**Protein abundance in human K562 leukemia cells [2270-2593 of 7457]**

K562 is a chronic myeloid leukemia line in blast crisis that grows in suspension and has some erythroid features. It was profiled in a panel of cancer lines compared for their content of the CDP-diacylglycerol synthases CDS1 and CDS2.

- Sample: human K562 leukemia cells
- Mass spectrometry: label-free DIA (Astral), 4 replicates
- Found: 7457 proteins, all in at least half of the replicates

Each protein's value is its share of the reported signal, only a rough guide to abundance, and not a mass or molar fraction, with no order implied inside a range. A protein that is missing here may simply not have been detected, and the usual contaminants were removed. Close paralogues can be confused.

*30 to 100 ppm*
- AAAS
- AARS2
- ABHD16A
- ACSS2
- ADD2
- ADNP
- ADPRS
- AFG2A
- AIFM2
- AK4
- AK6
- ALKBH5
- ANXA3
- AP3D1
- APMAP
- ARID2
- ARIH1
- ARMT1
- ASL
- ATP6V0D1
- ATP6V1C1
- BABAM2
- BAX
- BAZ2A
- BCAS2
- BCAT2
- BCL2L1
- BMP2K
- BOLA3
- BRD3
- BST2
- BUD13
- BUD23
- C2orf49
- CASP6
- CAST
- CCDC137
- CCDC71L
- CCDC9
- CDCA8
- CDK5RAP3
- CDK9
- CERS2
- CHID1
- CHLSN
- CHP1
- CKS1B
- CLCC1
- CLIC2
- CLIP1
- CLPB
- CMSS1
- CNOT3
- COA6
- COIL
- COLGALT2
- CORO1A
- COX6B1
- CPSF1
- CSNK2A1
- CUL4B
- CUTA
- CWC27
- CYB5B
- DAP
- DCAF13
- DCK
- DCTD
- DDAH2
- DDX41
- DDX50
- DDX51
- DHCR24
- DHFR
- DHRS4
- DHX29
- DHX36
- DMAC2
- DNAAF5
- DUS3L
- ECHDC1
- EDC3
- EEA1
- EIF2AK2
- ELOVL5
- EMC1
- EPHX1
- EPHX2
- EPN1
- EPS15
- ERI1
- EXOC1
- EXOC3
- EXOC4
- EXOSC5
- FADD
- FAHD2A/FAHD2B
- FDX1
- FLII
- FN3KRP
- FRG1
- GADD45GIP1
- GBE1
- GCAT
- GMFB
- GMPPB
- GNAS
- GNL2
- GOLPH3
- GOSR2
- GPATCH4
- GRIPAP1
- GSPT2
- GTF2E1
- GTPBP1
- HAUS7
- HBQ1
- HDGFL2
- HDHD5
- HINT2
- HIRIP3
- HMGN2
- HSD17B12
- HSDL1
- ICAM1
- IGBP1
- ILK
- IMP3
- IRF2BP1
- IRGQ
- ISG15
- KIAA1143
- KIF22
- KPNA6
- KRAS
- KTI12
- KYAT3
- LEMD2
- LIMS1/LIMS2
- LIN28B
- LSM1
- LSS
- LUC7L
- LYN
- LZTFL1
- MAD1L1
- MAIP1
- MAPRE3
- MARCHF5
- MCMBP
- MDN1
- MED6
- METTL13
- MFN2
- MIS18A
- MKRN2
- MOB4
- MPHOSPH6
- MRM1
- MRPL13
- MRPL37
- MRPL4
- MRPL44
- MRPL53
- MRPL58
- MRPS11
- MRPS12
- MRPS17
- MT-ATP8
- MTHFR
- MTIF2
- MTPAP
- MYO18A
- NAPG
- NAPRT
- NAXD
- NCOA5
- NDC80
- NDRG3
- NDUFS1
- NELFA
- NFU1
- NFYB
- NIT2
- NLN
- NOL11
- NOP53
- NPM3
- NT5C3A
- NTPCR
- NUDCD3
- NUDT1
- NUDT19
- NUF2
- NUFIP2
- NUP54
- NUP85
- NUSAP1
- NXF1
- ORC3
- OS9
- OSTF1
- PAGE1
- PAIP2
- PAXX
- PBDC1
- PC
- PCCB
- PCF11
- PCYOX1
- PCYT1A
- PDCD2L
- PDIA5
- PELO
- PIGS
- PIGT
- PIH1D1
- PITRM1
- PLEKHA5
- PLEKHF2
- PLK1
- PLS1
- POFUT1
- POLB
- POLDIP3
- POLR1A
- POLR2K
- POLR2L
- PPP1R14B
- PPP4R1
- PRAME
- PRCP
- PRIM1
- PRKAA1
- PSTPIP2
- PTER
- PTTG1IP
- PUDP
- PURB
- PYGB
- QTRT1
- RAB11A
- RAB3GAP2
- RAB8B
- RAB9A
- RABL6
- RBM26
- RBM34
- RBM4
- RCL1
- RMDN3
- RNASEH2B
- RNF181
- RNF2
- RPE/RPEL1
- RRP8
- SAMHD1
- SCRIB
- SEC16A
- SEPTIN6
- SESN2
- SFT2D2
- SGPL1
- SHTN1
- SLC1A4
- SLC35F6
- SLC39A9
- SLC43A3
- SNCG
- SPR
- SRD5A3
- SRSF11
- STAU2
- STK24
- STRN
- STT3B
- STX5
- STX7
- STXBP3
- SULT1A2/SULT1A1/SULT1A3/…
- SUMF2
- SYMPK
- SZRD1
- TBC1D5
- TBCC
- TBCD
- TERF2
- TEX10
- TIMM13
- TIMM21
- TM9SF3
- TMEM14C
- TMEM41B
- TMEM70
- TMEM97
- TNIK
- TOE1
- TOMM22
- TP53BP1
- TRAF2
- TRMT61A
- TRNT1
- TSEN15
- TSG101
- TSPAN3
- TST
- TXLNG
- UBE3A
- UBE4A
- UBQLN2
- UQCR10
- URI1
- USP47
- UTP14A
- UTP20
- VMP1
- VPS26B
- WASF2
- WDR26
- YME1L1
- YTHDF1
- ZFP91
- ZMAT2
- ZNF638